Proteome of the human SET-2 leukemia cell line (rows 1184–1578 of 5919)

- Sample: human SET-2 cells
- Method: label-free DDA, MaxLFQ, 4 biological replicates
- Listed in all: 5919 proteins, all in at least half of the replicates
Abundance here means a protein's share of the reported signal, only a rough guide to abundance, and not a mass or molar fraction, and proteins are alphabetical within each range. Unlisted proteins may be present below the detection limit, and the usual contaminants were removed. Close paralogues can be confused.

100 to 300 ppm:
- ABCC4
- ABHD10
- ABRACL
- ACAA2
- ACOT2
- ACOT7
- ACP1
- ACSL3
- ACSM3
- ADD1
- ADD2
- ADI1
- ADNP
- ADRM1
- AFG3L2
- AHCTF1
- AHCYL1
- ALDH9A1
- AMPD2
- ANXA3
- ANXA6
- AP1G1
- AP1M1
- AP2A2
- AP2M1
- APBB1IP
- APOBR
- AQR
- ARF4
- ARFGEF1
- ARHGAP15
- ARL8B
- ARMC6
- ARRB1
- ASAH1
- ASCC3
- ASH2L
- ATP13A1
- ATP1B3
- ATP5F1C
- ATP6V1C1
- ATP6V1E1
- AUP1
- BCAS2
- BCAT1
- BOP1
- BRIX1
- BSG
- C9orf78
- CARHSP1
- CARS1
- CAST
- CBS
- CCDC124
- CCDC47
- CDC42BPA
- CDC73
- CDK11B/CDK11A
- CEBPZ
- CELF2
- CEP170
- CHCHD3
- CHMP4B
- CHTOP
- CLASP1
- CLASP2
- CLPX
- CNN2
- CNPY2
- COLGALT1
- COMT
- COPE
- CORO7
- CPSF2
- CPSF7
- CRKL
- CSK
- CSRP1
- CTSD
- CTTN
- CUL1
- CUL2
- CUL3
- CUTA
- CYB5B
- CYC1
- CYCS
- DARS2
- DCAF7
- DCK
- DCPS
- DCXR
- DDAH2
- DDX24
- DDX39A
- DDX50
- DNAJB1
- DNAJB11
- DNAJC13
- DNAJC7
- DNAJC8
- DYNC1I2
- ECPAS
- EEFSEC
- EFHD2
- EIF1
- EIF2AK2
- EIF2B1
- EIF2B2
- EIF2B3
- EIF4A2
- EIF6
- ELOC
- EMC1
- EML4
- EPB41
- ERAP1
- ERG
- ERO1A
- ETF1
- EXOC4
- FDFT1
- FHOD1
- FKBP2
- FKBP8
- FLII
- FMNL1
- GALK1
- GALNT2
- GATAD2A
- GBF1
- GCDH
- GCLC
- GEMIN5
- GIGYF2
- GLG1
- GNB1
- GNG5
- GNS
- GOT1
- GSN
- GSTM1
- GTPBP1
- GTPBP4
- H0YIV9 Glutamyl-tRNA(Gln) amidotransferase subunit C, mitochondrial
- HARS1
- HAT1
- HDAC2
- HECTD1
- HERC2
- HGS
- HLA-DRA
- HMBS
- HPCAL1
- HSD17B11
- HSD17B12
- HSPA4L
- HYPK
- ILKAP
- IRF2BP1
- IRF2BP2
- ITGA4
- ITGAM
- ITPA
- KEAP1
- KIF2C
- KPNA1
- LAMP2
- LMAN2
- LRPAP1
- LRRC40
- LRRFIP1
- LTN1
- LUC7L3
- LXN
- LYN
- LYPLA1
- M6PR
- MADD
- MAGOHB/MAGOH
- MAP2K1
- MAP7D1
- MAPK14
- MAT2B
- MBNL1
- MCMBP
- MDC1
- MESD
- METAP2
- MOB1A
- MOGS
- MOV10
- MRPL46
- MRPS22
- MTHFD1L
- MVP
- MYCBP
- NAA50
- NANS
- NAPRT
- NAXE
- NCAPG
- NDUFA4
- NDUFAB1
- NDUFV3
- NFKB1
- NIPSNAP2
- NKRF
- NOC2L
- NOC3L
- NUDCD1
- NUP107
- NUP160
- NUP54
- NUP62
- OCIAD1
- OSBP
- OSBPL8
- P3H1
- PABPN1/BCL2L2
- PAFAH1B1
- PAFAH1B2
- PAIP1
- PARP14
- PARVB
- PCM1
- PCNP
- PCYT2
- PDHA1
- PDIA5
- PELP1
- PES1
- PGLS
- PGM1
- PGRMC1
- PGRMC2
- PIN1
- PIP4K2A
- PITPNB
- PKN1
- PLA2G4A
- PLCB2
- PLPBP
- PLRG1
- PMPCB
- PNPO
- PNPT1
- POLD1
- POLDIP3
- POLR1A
- PPIE
- PPIF
- PPP1R7
- PPP2CA
- PPP2R2A
- PPP3R1
- PPP6R1
- PRKACB
- PRPF3
- PRPF4
- PRPSAP2
- PRRC2A
- PSMB10
- PSMB3
- PSMB4
- PSMB5
- PSMB6
- PSMD14
- PSMD5
- PSPH
- PSTPIP2
- PTPA
- PUM3
- PYCARD
- RAB1B
- RAB2A
- RAB3GAP2
- RAD21
- RASGRP2
- RB1
- RBM10
- RBM12
- RBM17
- RBM26
- RBM3
- RCC1
- RDX
- RECQL
- RFC5
- RNF213
- RNPEP
- RNPS1
- ROCK1
- RPA2
- RPAP3
- RPS6KA3
- RRP12
- RSF1
- SACM1L
- SCAMP3
- SCFD1
- SCYL1
- SEC13
- SEC16A
- SEC23IP
- SEC63
- SEPTIN9
- SETX
- SF3A2
- SF3B4
- SF3B5
- SKIC8
- SLC12A6
- SLC1A5
- SLC25A1
- SLC25A11
- SLC2A1
- SLK
- SMU1
- SNAP23
- SNRNP40
- SNRPB/SNRPN
- SNRPD3
- SNRPE
- SNW1
- SNX2
- SRPK1
- SRPRB
- SRRM1
- SRSF10
- SSR1
- STAG2
- STAU1
- STIM1
- STRN
- SUCLG2
- SUMO3
- TANC1
- TAP1
- TAP2
- TAPBP
- TBC1D4
- TBL1XR1
- TBL3
- TCOF1
- TFG
- THUMPD1
- TIMM10
- TIMM13
- TIPRL
- TMED2
- TMED9
- TMEM33
- TMOD3
- TNPO3
- TOMM40
- TP53BP1
- TRIP12
- TRMT1
- TSNAX
- TUBB4A
- TUBG1/TUBG2
- TXN2
- TYMS
- U2AF1
- UBE2O
- UBR5
- UBXN1
- UCHL5
- UNC45A
- USP24
- USP48
- VAT1
- VPS29
- VPS4B
- VPS52
- WAPL
- WDHD1
- WDR11
- WDR43
- XAB2
- XPO7
- YBX3
- YTHDF3
- YY1
- ZFR
- ZNF638
- ZPR1

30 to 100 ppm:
- DNPEP
- GSTM3
- HIBCH
- LRRFIP2
- MAGED2
- TRIM4
- UQCRQ